Sperm antigen with calponin homology and coiled-coil domains 1 like (SPECC1L), Chlorocebus sabaeus [A0A0D9RE26]

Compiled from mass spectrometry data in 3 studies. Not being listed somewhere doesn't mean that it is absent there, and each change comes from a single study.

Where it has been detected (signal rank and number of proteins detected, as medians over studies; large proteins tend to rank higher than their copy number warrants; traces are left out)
• Vero E6 cells; #3100 of 5100 (2 studies, 1900 to 4200)
• Vero E6 cells (Chlorocebus sabaeus with Severe acute respiratory syndrome coronavirus 2); #3100 of 5200 (2 studies, 2200 to 4000)
• COS-7 cells; #4100 of 7900 (1 study)